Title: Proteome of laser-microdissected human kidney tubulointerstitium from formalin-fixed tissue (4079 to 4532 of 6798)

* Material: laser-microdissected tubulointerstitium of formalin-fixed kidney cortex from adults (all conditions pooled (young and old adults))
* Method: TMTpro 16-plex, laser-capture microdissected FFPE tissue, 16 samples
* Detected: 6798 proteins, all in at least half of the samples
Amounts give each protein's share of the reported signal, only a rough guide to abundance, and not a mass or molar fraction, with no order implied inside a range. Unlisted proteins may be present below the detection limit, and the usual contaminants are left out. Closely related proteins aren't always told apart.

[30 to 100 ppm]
ABHD12 (Lysophosphatidylserine lipase ABHD12) [Q8N2K0]; ADCK1 (AarF domain-containing protein kinase 1) [Q86TW2]; AKT2 (RAC-beta serine/threonine-protein kinase) [P31751]; AKTIP (AKT-interacting protein) [Q9H8T0]; ANKS1A (Ankyrin repeat and SAM domain-containing protein 1A) [Q92625]; ARIH1 (E3 ubiquitin-protein ligase ARIH1) [Q9Y4X5]; ARL15 (ADP-ribosylation factor-like protein 15) [Q9NXU5]; ARL6 (ADP-ribosylation factor-like protein 6) [Q9H0F7]; ASCC3 (Activating signal cointegrator 1 complex subunit 3) [Q8N3C0]; ATOX1 (Copper transport protein ATOX1) [O00244]; ATP6V1C2 (V-type proton ATPase subunit C 2) [Q8NEY4]; B4GAT1 (Beta-1,4-glucuronyltransferase 1) [O43505]; BACC1 (BPTF-associated chromatin complex component 1) [Q8IXM2]; BLOC1S3 (Biogenesis of lysosome-related organelles complex 1 subunit 3) [Q6QNY0]; BMP2K (BMP-2-inducible protein kinase) [Q9NSY1]; BOP1 (Ribosome biogenesis protein BOP1) [Q14137]; BRIX1 (Ribosome biogenesis protein BRX1 homolog) [Q8TDN6]; CARHSP1 (Calcium-regulated heat-stable protein 1) [Q9Y2V2]; CASP1 (Caspase-1) [P29466]; CBX1 (Chromobox protein homolog 1) [P83916]; CCDC127 (Coiled-coil domain-containing protein 127) [Q96BQ5]; CDC23 (Cell division cycle protein 23 homolog) [Q9UJX2]; CEACAM1 (Cell adhesion molecule CEACAM1) [P13688]; CFAP20 (Cilia- and flagella-associated protein 20) [Q9Y6A4].
CFHR2 (Complement factor H-related protein 2) [P36980]; CNBP (CCHC-type zinc finger nucleic acid binding protein) [P62633]; CNOT4 (CCR4-NOT transcription complex subunit 4) [O95628]; CNPY4 (Protein canopy homolog 4) [Q8N129]; COCH (Cochlin) [O43405]; COL16A1 (Collagen alpha-1(XVI) chain) [Q07092]; COMMD8 (COMM domain-containing protein 8) [Q9NX08]; COX15 (Heme A synthase COX15) [Q7KZN9]; CPD (Carboxypeptidase D) [O75976]; CRACDL (CRACD-like protein) [Q6NV74]; CRBN (Protein cereblon) [Q96SW2]; CUL7 (Cullin-7) [Q14999]; CWF19L1 (CWF19-like protein 1) [Q69YN2]; CYBB (NADPH oxidase 2) [P04839]; CYBRD1 (Plasma membrane ascorbate-dependent reductase CYBRD1) [Q53TN4]; CYGB (Cytoglobin) [Q8WWM9]; CYP7B1 (Cytochrome P450 7B1) [O75881]; DAPK3 (Death-associated protein kinase 3) [O43293]; DCAKD (Dephospho-CoA kinase domain-containing protein) [Q8WVC6]; DDO (D-aspartate oxidase) [Q99489]; DDX24 (ATP-dependent RNA helicase DDX24) [Q9GZR7]; DHX36 (ATP-dependent DNA/RNA helicase DHX36) [Q9H2U1]; DIDO1 (Death-inducer obliterator 1) [Q9BTC0]; DNAJB4 (DnaJ homolog subfamily B member 4) [Q9UDY4].
DNAJC12 (DnaJ homolog subfamily C member 12) [Q9UKB3]; DNAJC17 (DnaJ homolog subfamily C member 17) [Q9NVM6]; DOCK8-AS1 (Uncharacterized protein DOCK8-AS1) [Q5T8R8]; DOHH (Deoxyhypusine hydroxylase) [Q9BU89]; DPM3 (Dolichol-phosphate mannosyltransferase subunit 3) [Q9P2X0]; EGLN1 (Egl nine homolog 1) [Q9GZT9]; EIF1AX (Eukaryotic translation initiation factor 1A, X-chromosomal) [P47813]; EMILIN2 (EMILIN-2) [Q9BXX0]; ENO3 (Beta-enolase) [P13929]; EPHB4 (Ephrin type-B receptor 4) [P54760]; EPS8L1 (Epidermal growth factor receptor kinase substrate 8-like protein 1) [Q8TE68]; ESRP2 (Epithelial splicing regulatory protein 2) [Q9H6T0]; EXOSC7 (Exosome complex component RRP42) [Q15024]; FAM120B (Constitutive coactivator of peroxisome proliferator-activated receptor gamma) [Q96EK7]; FILIP1L (Filamin A-interacting protein 1-like) [Q4L180]; GABARAPL2 (Gamma-aminobutyric acid receptor-associated protein-like 2) [P60520]; GGPS1 (Geranylgeranyl pyrophosphate synthase) [O95749]; GTF2F1 (General transcription factor IIF subunit 1) [P35269]; GUCY1A1 (Guanylate cyclase soluble subunit alpha-1) [Q02108]; HAX1 (HCLS1-associated protein X-1) [O00165]; HLA-DPB1 (HLA class II histocompatibility antigen, DP beta 1 chain) [P04440]; HMGN4 (High mobility group nucleosome-binding domain-containing protein 4) [O00479]; HNF4A (Hepatocyte nuclear factor 4-alpha) [P41235]; HPS6 (BLOC-2 complex member HPS6) [Q86YV9].
IFT122 (Intraflagellar transport protein 122 homolog) [Q9HBG6]; IGKV4-1 (Immunoglobulin kappa variable 4-1) [P06312]; IKBIP (Inhibitor of nuclear factor kappa-B kinase-interacting protein) [Q70UQ0]; IRF2BP1 (Interferon regulatory factor 2-binding protein 1) [Q8IU81]; ITGA8 (Integrin alpha-8) [P53708]; KCTD14 (BTB/POZ domain-containing protein KCTD14) [Q9BQ13]; LAMTOR3 (Ragulator complex protein LAMTOR3) [Q9UHA4]; LDAH (Lipid droplet-associated hydrolase) [Q9H6V9]; LLGL1 (Lethal(2) giant larvae protein homolog 1) [Q15334]; LPA (Apolipoprotein(a)) [P08519]; LPIN2 (Phosphatidate phosphatase LPIN2) [Q92539]; LRRC41 (Leucine-rich repeat-containing protein 41) [Q15345]; LRRC57 (Leucine-rich repeat-containing protein 57) [Q8N9N7]; LSG1 (Large subunit GTPase 1 homolog) [Q9H089]; LSM14A (Protein LSM14 homolog A) [Q8ND56]; LUC7L (Putative RNA-binding protein Luc7-like 1) [Q9NQ29]; MDP1 (Magnesium-dependent phosphatase 1) [Q86V88]; METTL17 (Ribosome assembly protein METTL17, mitochondrial) [Q9H7H0]; METTL26 (Methyltransferase-like 26) [Q96S19]; MRPL43 (Large ribosomal subunit protein mL43) [Q8N983]; MRPS16 (Small ribosomal subunit protein bS16m) [Q9Y3D3]; MYADM (Myeloid-associated differentiation marker) [Q96S97]; MYD88 (Myeloid differentiation primary response protein MyD88) [Q99836]; MYH2 (Myosin-2) [Q9UKX2].
NAPEPLD (N-acyl-phosphatidylethanolamine-hydrolyzing phospholipase D) [Q6IQ20]; NBN (Nibrin) [O60934]; NCBP3 (Nuclear cap-binding protein subunit 3) [Q53F19]; NHSL3 (NHS-like protein 3) [Q9P206]; NMNAT1 (Nicotinamide/nicotinic acid mononucleotide adenylyltransferase 1) [Q9HAN9]; NOS1AP (Carboxyl-terminal PDZ ligand of neuronal nitric oxide synthase protein) [O75052]; NUDT3 (Diphosphoinositol polyphosphate phosphohydrolase 1) [O95989]; NUP188 (Nucleoporin NUP188) [Q5SRE5]; OAS3 (2'-5'-oligoadenylate synthase 3) [Q9Y6K5]; OCRL (Inositol polyphosphate 5-phosphatase OCRL) [Q01968]; OVCA2 (Esterase OVCA2) [Q8WZ82]; PCID2 (PCI domain-containing protein 2) [Q5JVF3]; PCP4 (Calmodulin regulator protein PCP4) [P48539]; PEX3 (Peroxisomal biogenesis factor 3) [P56589]; PITPNM1 (Membrane-associated phosphatidylinositol transfer protein 1) [O00562]; PKN1 (Serine/threonine-protein kinase N1) [Q16512]; PLA2G2A (Phospholipase A2, membrane associated) [P14555]; PLEKHA1 (Pleckstrin homology domain-containing family A member 1) [Q9HB21]; PNKD (Probable thioesterase PNKD) [Q8N490]; PNPLA8 (Calcium-independent phospholipase A2-gamma) [Q9NP80]; POGZ (Pogo transposable element with ZNF domain) [Q7Z3K3]; POLG (DNA polymerase subunit gamma-1) [P54098]; POLR2H (DNA-directed RNA polymerases I, II, and III subunit RPABC3) [P52434]; POLR2J/POLR2J2/POLR2J3 (DNA-directed RNA polymerase II subunit RPB11-a) [P52435].
PPIG (Peptidyl-prolyl cis-trans isomerase G) [Q13427]; PPIP5K2 (Inositol hexakisphosphate and diphosphoinositol-pentakisphosphate kinase 2) [O43314]; PPP1R12B (Protein phosphatase 1 regulatory subunit 12B) [O60237]; PPP4C (Serine/threonine-protein phosphatase 4 catalytic subunit) [P60510]; PRKACA (cAMP-dependent protein kinase catalytic subunit alpha) [P17612]; PRXL2B (Prostamide/prostaglandin F synthase) [Q8TBF2]; PSME3IP1 (PSME3-interacting protein) [Q9GZU8]; PTPMT1 (Phosphatidylglycerophosphatase and protein-tyrosine phosphatase 1) [Q8WUK0]; QTRT1 (Queuine tRNA-ribosyltransferase catalytic subunit 1) [Q9BXR0]; RBCK1 (RanBP-type and C3HC4-type zinc finger-containing protein 1) [Q9BYM8]; RBM27 (RNA-binding protein 27) [Q9P2N5]; RBM28 (RNA-binding protein 28) [Q9NW13]; RETREG3 (Reticulophagy regulator 3) [Q86VR2]; RNASE4 (Ribonuclease 4) [P34096]; RNF114 (E3 ubiquitin-protein ligase RNF114) [Q9Y508]; RPA2 (Replication protein A 32 kDa subunit) [P15927]; RPE (Ribulose-phosphate 3-epimerase) [Q96AT9]; RPL37A (Large ribosomal subunit protein eL43) [P61513]; RPRD1A (Regulation of nuclear pre-mRNA domain-containing protein 1A) [Q96P16]; RPS4Y1 (Small ribosomal subunit protein eS4, Y isoform 1) [P22090]; RPUSD3 (Mitochondrial mRNA pseudouridine synthase RPUSD3) [Q6P087]; RTF2 (Replication termination factor 2) [Q9BY42]; SCAMP2 (Secretory carrier-associated membrane protein 2) [O15127]; SGCD (Delta-sarcoglycan) [Q92629].
SHOC2 (Leucine-rich repeat protein SHOC-2) [Q9UQ13]; SIPA1L3 (Signal-induced proliferation-associated 1-like protein 3) [O60292]; SIRPA/SIRPB1 (Tyrosine-protein phosphatase non-receptor type substrate 1) [P78324]; SLC12A2 (Solute carrier family 12 member 2) [P55011]; SLC17A3 (Sodium-dependent phosphate transport protein 4) [O00476]; SLC30A7 (Zinc transporter 7) [Q8NEW0]; SLC33A1 (Acetyl-coenzyme A transporter 1) [O00400]; SLC34A1 (Sodium-dependent phosphate transport protein 2A) [Q06495]; SLC9A1 (Sodium/hydrogen exchanger 1) [P19634]; SLFN5 (Schlafen family member 5) [Q08AF3]; SMYD5 (Protein-lysine N-trimethyltransferase SMYD5) [Q6GMV2]; SNCA (Alpha-synuclein) [P37840]; SPARC (SPARC) [P09486]; SPINT1 (Kunitz-type protease inhibitor 1) [O43278]; SREK1 (Splicing regulatory glutamine/lysine-rich protein 1) [Q8WXA9]; STK38 (Serine/threonine-protein kinase 38) [Q15208]; STX6 (Syntaxin-6) [O43752]; STX8 (Syntaxin-8) [Q9UNK0]; TBC1D10B (TBC1 domain family member 10B) [Q4KMP7]; TERF2IP (Telomeric repeat-binding factor 2-interacting protein 1) [Q9NYB0]; THBS4 (Thrombospondin-4) [P35443]; THOC3 (THO complex subunit 3) [Q96J01]; TIMM10B (Mitochondrial import inner membrane translocase subunit Tim10 B) [Q9Y5J6]; TIMM29 (Mitochondrial import inner membrane translocase subunit Tim29) [Q9BSF4].
TMEM119 (Transmembrane protein 119) [Q4V9L6]; TMEM135 (Transmembrane protein 135) [Q86UB9]; TMEM263 (Transmembrane protein 263) [Q8WUH6]; TMEM33 (Transmembrane protein 33) [P57088]; TMOD1 (Tropomodulin-1) [P28289]; TMX4 (Thioredoxin-related transmembrane protein 4) [Q9H1E5]; TP53BP2 (Apoptosis-stimulating of p53 protein 2) [Q13625]; TRAPPC11 (Trafficking protein particle complex subunit 11) [Q7Z392]; TRAPPC2L (Trafficking protein particle complex subunit 2-like protein) [Q9UL33]; TRMT11 (tRNA (guanine(10)-N(2))-methyltransferase TRMT11) [Q7Z4G4]; TSPAN9 (Tetraspanin-9) [O75954]; UBE2H (Ubiquitin-conjugating enzyme E2 H) [P62256]; UBR3 (E3 ubiquitin-protein ligase UBR3) [Q6ZT12]; USP2 (Ubiquitin carboxyl-terminal hydrolase 2) [O75604]; USP40 (Ubiquitin carboxyl-terminal hydrolase 40) [Q9NVE5]; UTP14A (U3 small nucleolar RNA-associated protein 14 homolog A) [Q9BVJ6]; VAMP7 (Vesicle-associated membrane protein 7) [P51809]; VKORC1 (Vitamin K epoxide reductase complex subunit 1) [Q9BQB6]; VPS33A (Vacuolar protein sorting-associated protein 33A) [Q96AX1]; VPS8 (Vacuolar protein sorting-associated protein 8 homolog) [Q8N3P4]; WDR24 (GATOR2 complex protein WDR24) [Q96S15]; WDR77 (Methylosome protein WDR77) [Q9BQA1]; WRNIP1 (ATPase WRNIP1) [Q96S55]; XPOT (Exportin-T) [O43592].
YY1 (Transcriptional repressor protein YY1) [P25490]; ZNF148 (Zinc finger protein 148) [Q9UQR1]; ZPR1 (Zinc finger protein ZPR1) [O75312].

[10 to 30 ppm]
ABCD1 (ATP-binding cassette sub-family D member 1) [P33897]; ABI2 (Abl interactor 2) [Q9NYB9]; ABRACL (Costars family protein ABRACL) [Q9P1F3]; ACP3 (Prostatic acid phosphatase) [P15309]; ACP5 (Tartrate-resistant acid phosphatase type 5) [P13686]; ACYP2 (Acylphosphatase-2) [P14621]; AIDA (Axin interactor, dorsalization-associated protein) [Q96BJ3]; AKAP8L (A-kinase anchor protein 8-like) [Q9ULX6]; ALDH3B1 (Aldehyde dehydrogenase family 3 member B1) [P43353]; ALG11 (GDP-Man:Man(3)GlcNAc(2)-PP-Dol alpha-1,2-mannosyltransferase) [Q2TAA5]; ALKBH5 (RNA demethylase ALKBH5) [Q6P6C2]; ALKBH7 (Alpha-ketoglutarate-dependent dioxygenase alkB homolog 7, mitochondrial) [Q9BT30]; AMFR (E3 ubiquitin-protein ligase AMFR) [Q9UKV5]; AP3M2 (AP-3 complex subunit mu-2) [P53677]; AP3S1 (AP-3 complex subunit sigma-1) [Q92572]; ARB2A (Cotranscriptional regulator ARB2A) [Q8WUF8]; ARHGAP4 (Rho GTPase-activating protein 4) [P98171]; ARHGEF18 (Rho guanine nucleotide exchange factor 18) [Q6ZSZ5]; ASCC2 (Activating signal cointegrator 1 complex subunit 2) [Q9H1I8]; ASF1A (Histone chaperone ASF1A) [Q9Y294]; ATP1A2/ATP1A4 (Sodium/potassium-transporting ATPase subunit alpha-2) [P50993]; ATP6AP2 (Renin receptor) [O75787]; ATP6V0C (V-type proton ATPase 16 kDa proteolipid subunit c) [P27449]; ATRN (Attractin) [O75882]; AVL9 (Late secretory pathway protein AVL9 homolog) [Q8NBF6]; BCAS3 (BCAS3 microtubule associated cell migration factor) [Q9H6U6].
BNIP1 (Vesicle transport protein SEC20) [Q12981]; BORCS5 (BLOC-1-related complex subunit 5) [Q969J3]; BRD4 (Bromodomain-containing protein 4) [O60885]; BTF3L4 (Transcription factor BTF3 homolog 4) [Q96K17]; C19orf25 (UPF0449 protein C19orf25) [Q9UFG5]; C1QA (Complement C1q subcomponent subunit A) [P02745]; CA5B (Carbonic anhydrase 5B, mitochondrial) [Q9Y2D0]; CAVIN3 (Caveolae-associated protein 3) [Q969G5]; CCDC91 (Coiled-coil domain-containing protein 91) [Q7Z6B0]; CD2BP2 (CD2 antigen cytoplasmic tail-binding protein 2) [O95400]; CD47 (Leukocyte surface antigen CD47) [Q08722]; CD63 (CD63 antigen) [P08962]; CDC16 (Cell division cycle protein 16 homolog) [Q13042]; CDH5 (Cadherin-5) [P33151]; CDK9 (Cyclin-dependent kinase 9) [P50750]; CDKN2C (Cyclin-dependent kinase 4 inhibitor C) [P42773]; CIB1 (Calcium and integrin-binding protein 1) [Q99828]; CLEC11A (C-type lectin domain family 11 member A) [Q9Y240]; CLN5 (Bis(monoacylglycero)phosphate synthase CLN5) [O75503]; CLPTM1L (Lipid scramblase CLPTM1L) [Q96KA5]; CNPY3 (Protein canopy homolog 3) [Q9BT09]; COQ10B (Coenzyme Q-binding protein COQ10 homolog B, mitochondrial) [Q9H8M1]; COQ8B (Atypical kinase COQ8B, mitochondrial) [Q96D53]; COX19 (Cytochrome c oxidase assembly protein COX19) [Q49B96]; CPSF2 (Cleavage and polyadenylation specificity factor subunit 2) [Q9P2I0]; CRNKL1 (Crooked neck-like protein 1) [Q9BZJ0].
CSNK1D (Casein kinase I isoform delta) [P48730]; CTSS (Cathepsin S) [P25774]; DAD1 (Dolichyl-diphosphooligosaccharide--protein glycosyltransferase subunit DAD1) [P61803]; DCTN5 (Dynactin subunit 5) [Q9BTE1]; DDX50 (ATP-dependent RNA helicase DDX50) [Q9BQ39]; DDX54 (ATP-dependent RNA helicase DDX54) [Q8TDD1]; DHX16 (Pre-mRNA-splicing factor ATP-dependent RNA helicase DHX16) [O60231]; DNAJA4 (DnaJ homolog subfamily A member 4) [Q8WW22]; DPP9 (Dipeptidyl peptidase 9) [Q86TI2]; ENDOG (Endonuclease G, mitochondrial) [Q14249]; ERAP2 (Endoplasmic reticulum aminopeptidase 2) [Q6P179]; EXD2 (Exonuclease 3'-5' domain-containing protein 2) [Q9NVH0]; EXOC3L4 (Exocyst complex component 3-like protein 4) [Q17RC7]; F10 (Coagulation factor X) [P00742]; FHIP1B (FHF complex subunit HOOK-interacting protein 1B) [Q8N612]; FMOD (Fibromodulin) [Q06828]; FOXK1 (Forkhead box protein K1) [P85037]; FRYL (Protein furry homolog-like) [O94915]; GABPA (GA-binding protein alpha chain) [Q06546]; GALNT14 (Polypeptide N-acetylgalactosaminyltransferase 14) [Q96FL9]; GATAD2B (Transcriptional repressor p66-beta) [Q8WXI9]; GBA2 (Non-lysosomal glucosylceramidase) [Q9HCG7]; GCC2 (GRIP and coiled-coil domain-containing protein 2) [Q8IWJ2]; GIMAP1 (GTPase IMAP family member 1) [Q8WWP7]; GOLGA7 (Golgin subfamily A member 7) [Q7Z5G4]; GPM6A (Neuronal membrane glycoprotein M6-a) [P51674].
GPNMB (Transmembrane glycoprotein NMB) [Q14956]; GPRIN3 (G protein-regulated inducer of neurite outgrowth 3) [Q6ZVF9]; GRB7 (Growth factor receptor-bound protein 7) [Q14451]; GSTA4 (Glutathione S-transferase A4) [O15217]; GSTT2B/GSTT2 (Glutathione S-transferase theta-2B) [P0CG30]; HDAC2 (Histone deacetylase 2) [Q92769]; HINT3 (Adenosine 5'-monophosphoramidase HINT3) [Q9NQE9]; HSBP1 (Heat shock factor-binding protein 1) [O75506]; HYCC1 (Hyccin) [Q9BYI3]; IGFBP2 (Insulin-like growth factor-binding protein 2) [P18065]; IGHV3-49 (Immunoglobulin heavy variable 3-49) [A0A0A0MS15]; ILKAP (Integrin-linked kinase-associated serine/threonine phosphatase 2C) [Q9H0C8]; INHBE (Inhibin beta E chain) [P58166]; INPP1 (Inositol polyphosphate 1-phosphatase) [P49441]; IRF2BP2 (Interferon regulatory factor 2-binding protein 2) [Q7Z5L9]; ISY1 (Pre-mRNA-splicing factor ISY1 homolog) [Q9ULR0]; ITGB2 (Integrin beta-2) [P05107]; ITPK1 (Inositol-tetrakisphosphate 1-kinase) [Q13572]; ITPR3 (Inositol 1,4,5-trisphosphate-gated calcium channel ITPR3) [Q14573]; IVNS1ABP (Influenza virus NS1A-binding protein) [Q9Y6Y0]; JAK1 (Tyrosine-protein kinase JAK1) [P23458]; KCTD10 (BTB/POZ domain-containing adapter for CUL3-mediated RhoA degradation protein 3) [Q9H3F6]; KIF13A (Kinesin-like protein KIF13A) [Q9H1H9]; KPNA3 (Importin subunit alpha-4) [O00505]; KRAS (GTPase KRas) [P01116]; LGALS8 (Galectin-8) [O00214].
LIN7A (Protein lin-7 homolog A) [O14910]; LRCH4 (Leucine-rich repeat and calponin homology domain-containing protein 4) [O75427]; LTBP2 (Latent-transforming growth factor beta-binding protein 2) [Q14767]; LZTS3 (Leucine zipper putative tumor suppressor 3) [O60299]; MAP2 (Microtubule-associated protein 2) [P11137]; MAP3K7 (Mitogen-activated protein kinase kinase kinase 7) [O43318]; MAPKAPK3 (MAP kinase-activated protein kinase 3) [Q16644]; MARK3 (MAP/microtubule affinity-regulating kinase 3) [P27448]; MBD2 (Methyl-CpG-binding domain protein 2) [Q9UBB5]; MCF2L (Guanine nucleotide exchange factor DBS) [O15068]; MCRIP1 (Mapk-regulated corepressor-interacting protein 1) [C9JLW8]; MDN1 (Midasin) [Q9NU22]; METTL14 (N(6)-adenosine-methyltransferase non-catalytic subunit METTL14) [Q9HCE5]; MFAP2 (Microfibrillar-associated protein 2) [P55001]; MFSD10 (Major facilitator superfamily domain-containing protein 10) [Q14728]; MGMT (Methylated-DNA--protein-cysteine methyltransferase) [P16455]; Mgu (Uroporphyrinogen-III synthase) [P10746]; MNDA (Myeloid cell nuclear differentiation antigen) [P41218]; MOB4 (MOB-like protein phocein) [Q9Y3A3]; MPV17 (Mitochondrial inner membrane protein Mpv17) [P39210]; MRPL14 (Large ribosomal subunit protein uL14m) [Q6P1L8]; MRPL42 (Large ribosomal subunit protein mL42) [Q9Y6G3]; MRPL57 (Large ribosomal subunit protein mL63) [Q9BQC6]; MRPS11 (Small ribosomal subunit protein uS11m) [P82912]; MRPS33 (Small ribosomal subunit protein mS33) [Q9Y291]; MTMR6 (Phosphatidylinositol-3,5-bisphosphate 3-phosphatase MTMR6) [Q9Y217].
MVD (Diphosphomevalonate decarboxylase) [P53602]; MXRA7 (Matrix-remodeling-associated protein 7) [P84157]; MXRA8 (Matrix remodeling-associated protein 8) [Q9BRK3]; NAA16 (N-alpha-acetyltransferase 16, NatA auxiliary subunit) [Q6N069]; NAA35 (N-alpha-acetyltransferase 35, NatC auxiliary subunit) [Q5VZE5]; NEDD1 (Protein NEDD1) [Q8NHV4]; NEU1 (Sialidase-1) [Q99519]; NGLY1 (Peptide-N(4)-(N-acetyl-beta-glucosaminyl)asparagine amidase) [Q96IV0]; NIPBL (Nipped-B-like protein) [Q6KC79]; NME7 (Nucleoside diphosphate kinase homolog 7) [Q9Y5B8]; NOL9 (Polynucleotide 5'-hydroxyl-kinase NOL9) [Q5SY16]; NRCAM (Neuronal cell adhesion molecule) [Q92823]; NRIP2 (Nuclear receptor-interacting protein 2) [Q9BQI9]; NUDCD3 (NudC domain-containing protein 3) [Q8IVD9]; NUP50 (Nuclear pore complex protein Nup50) [Q9UKX7]; NUP58 (Nucleoporin p58/p45) [Q9BVL2]; OAF (Out at first protein homolog) [Q86UD1]; OGFOD2 (2-oxoglutarate and iron-dependent oxygenase domain-containing protein 2) [Q6N063]; OGFR (Opioid growth factor receptor) [Q9NZT2]; OSBPL2 (Oxysterol-binding protein-related protein 2) [Q9H1P3]; OSCP1 (Protein OSCP1) [Q8WVF1]; P3H1 (Prolyl 3-hydroxylase 1) [Q32P28]; PACS2 (Phosphofurin acidic cluster sorting protein 2) [Q86VP3]; PARD3B (Partitioning defective 3 homolog B) [Q8TEW8]; PARL (Presenilin-associated rhomboid-like protein, mitochondrial) [Q9H300]; PATL1 (Protein PAT1 homolog 1) [Q86TB9].
PCBD2 (Pterin-4-alpha-carbinolamine dehydratase 2) [Q9H0N5]; PDE8A (High affinity cAMP-specific and IBMX-insensitive 3',5'-cyclic phosphodiesterase 8A) [O60658]; PDK1 ([Pyruvate dehydrogenase (acetyl-transferring)] kinase isozyme 1, mitochondrial) [Q15118]; PEX11B (Peroxisomal membrane protein 11B) [O96011]; PFDN4 (Prefoldin subunit 4) [Q9NQP4]; PHC2 (Polyhomeotic-like protein 2) [Q8IXK0]; PLBD2 (Putative phospholipase B-like 2) [Q8NHP8]; PLD3 (5'-3' exonuclease PLD3) [Q8IV08]; PLTP (Phospholipid transfer protein) [P55058]; PMS2 (Mismatch repair endonuclease PMS2) [P54278]; POFUT1 (GDP-fucose protein O-fucosyltransferase 1) [Q9H488]; PQBP1 (Polyglutamine-binding protein 1) [O60828]; PRPF39 (Pre-mRNA-processing factor 39) [Q86UA1]; PSMD8 (26S proteasome non-ATPase regulatory subunit 8) [P48556]; PTGIS (Prostacyclin synthase) [Q16647]; PTK2B (Protein-tyrosine kinase 2-beta) [Q14289]; PTP4A2 (Protein tyrosine phosphatase type IVA 2) [Q12974]; RAB11FIP1 (Rab11 family-interacting protein 1) [Q6WKZ4]; RAB23 (Ras-related protein Rab-23) [Q9ULC3]; RAB3IL1 (Guanine nucleotide exchange factor for Rab-3A) [Q8TBN0]; RAC2 (Ras-related C3 botulinum toxin substrate 2) [P15153]; RANBP9 (Ran-binding protein 9) [Q96S59]; RAP2B (Ras-related protein Rap-2b) [P61225]; RARRES2 (Retinoic acid receptor responder protein 2) [Q99969]; RBBP7 (Histone-binding protein RBBP7) [Q16576]; RBM3 (RNA-binding protein 3) [P98179].
RBPMS (RNA-binding protein with multiple splicing) [Q93062]; REEP6 (Receptor expression-enhancing protein 6) [Q96HR9]; REPS2 (RalBP1-associated Eps domain-containing protein 2) [Q8NFH8]; RER1 (Protein RER1) [O15258]; RHEB (GTP-binding protein Rheb) [Q15382]; RNASEL (2-5A-dependent ribonuclease) [Q05823]; RPAP1 (RNA polymerase II-associated protein 1) [Q9BWH6]; S100A16 (Protein S100-A16) [Q96FQ6]; SAA1 (Serum amyloid A-1 protein) [P0DJI8]; SEC61B (Protein transport protein Sec61 subunit beta) [P60468]; SELENOT (Thioredoxin reductase-like selenoprotein T) [P62341]; SERPINA7 (Thyroxine-binding globulin) [P05543]; SLC25A19 (Mitochondrial thiamine pyrophosphate carrier) [Q9HC21]; SLC27A3 (Long-chain fatty acid transport protein 3) [Q5K4L6]; SLC35B2 (Adenosine 3'-phospho 5'-phosphosulfate transporter 1) [Q8TB61]; SLC38A10 (Solute carrier family 38 member 10) [Q9HBR0]; SLC4A2 (Anion exchange protein 2) [P04920]; SLC8A1 (Sodium/calcium exchanger 1) [P32418]; SLIT2 (Slit homolog 2 protein) [O94813]; SMAP1 (Stromal membrane-associated protein 1) [Q8IYB5]; SMARCB1 (SWI/SNF-related matrix-associated actin-dependent regulator of chromatin subfamily B member 1) [Q12824]; SRBD1 (S1 RNA-binding domain-containing protein 1) [Q8N5C6]; SRM (Spermidine synthase) [P19623]; SRPK1 (SRSF protein kinase 1) [Q96SB4]; ST14 (Suppressor of tumorigenicity 14 protein) [Q9Y5Y6]; STAU2 (Double-stranded RNA-binding protein Staufen homolog 2) [Q9NUL3].
STING1 (Stimulator of interferon genes protein) [Q86WV6]; STK10 (Serine/threonine-protein kinase 10) [O94804]; STK11IP (Serine/threonine-protein kinase 11-interacting protein) [Q8N1F8]; STRN3 (Striatin-3) [Q13033]; STX16 (Syntaxin-16) [O14662]; SUPT4H1 (Transcription elongation factor SPT4) [P63272]; SYNJ1 (Synaptojanin-1) [O43426]; TACC2 (Transforming acidic coiled-coil-containing protein 2) [O95359]; TAMM41 (Phosphatidate cytidylyltransferase, mitochondrial) [Q96BW9]; TAOK1 (Serine/threonine-protein kinase TAO1) [Q7L7X3]; TAPBP (Tapasin) [O15533]; TARS3 (Threonine--tRNA ligase 2, cytoplasmic) [A2RTX5]; TAX1BP1 (Tax1-binding protein 1) [Q86VP1]; TDRD3 (Tudor domain-containing protein 3) [Q9H7E2]; TFCP2 (Alpha-globin transcription factor CP2) [Q12800]; THUMPD3 (tRNA (guanine(6)-N(2))-methyltransferase THUMP3) [Q9BV44]; TIMM9 (Mitochondrial import inner membrane translocase subunit Tim9) [Q9Y5J7]; TMBIM1 (Protein lifeguard 3) [Q969X1]; TMEM11 (Transmembrane protein 11, mitochondrial) [P17152]; TMEM160 (Transmembrane protein 160) [Q9NX00]; TMEM192 (Transmembrane protein 192) [Q8IY95]; TMEM51 (Transmembrane protein 51) [Q9NW97]; TMOD2 (Tropomodulin-2) [Q9NZR1]; TRAM1 (Translocating chain-associated membrane protein 1) [Q15629]; TRAPPC13 (Trafficking protein particle complex subunit 13) [A5PLN9]; TRIM33 (E3 ubiquitin-protein ligase TRIM33) [Q9UPN9].
TRIM4 (E3 ubiquitin-protein ligase TRIM4) [Q9C037]; TRMT61B (tRNA (adenine(58)-N(1))-methyltransferase, mitochondrial) [Q9BVS5]; TRPV4 (Transient receptor potential cation channel subfamily V member 4) [Q9HBA0]; TSPAN6 (Tetraspanin-6) [O43657]; TTC19 (Tetratricopeptide repeat protein 19, mitochondrial) [Q6DKK2]; UBAC1 (Ubiquitin-associated domain-containing protein 1) [Q9BSL1]; UBAC2 (Ubiquitin-associated domain-containing protein 2) [Q8NBM4]; UBE2D2 (Ubiquitin-conjugating enzyme E2 D2) [P62837]; UBQLN4 (Ubiquilin-4) [Q9NRR5]; UBR7 (Putative E3 ubiquitin-protein ligase UBR7) [Q8N806]; UQCR10 (Cytochrome b-c1 complex subunit 9) [Q9UDW1]; USE1 (Vesicle transport protein USE1) [Q9NZ43]; VAT1L (Synaptic vesicle membrane protein VAT-1 homolog-like) [Q9HCJ6]; VNN1 (Pantetheinase) [O95497]; WAPL (Wings apart-like protein homolog) [Q7Z5K2]; WDR18 (WD repeat-containing protein 18) [Q9BV38]; WDR33 (pre-mRNA 3' end processing protein WDR33) [Q9C0J8]; WDSUB1 (WD repeat, SAM and U-box domain-containing protein 1) [Q8N9V3]; WLS (Protein wntless homolog) [Q5T9L3]; ZC3H4 (Zinc finger CCCH domain-containing protein 4) [Q9UPT8]; ZC3HAV1L (Zinc finger CCCH-type antiviral protein 1-like) [Q96H79]; ZC3HC1 (Zinc finger C3HC-type protein 1) [Q86WB0]; ZFYVE1 (Zinc finger FYVE domain-containing protein 1) [Q9HBF4]; ZNRF2 (E3 ubiquitin-protein ligase ZNRF2) [Q8NHG8]; ZRANB2 (Zinc finger Ran-binding domain-containing protein 2) [O95218].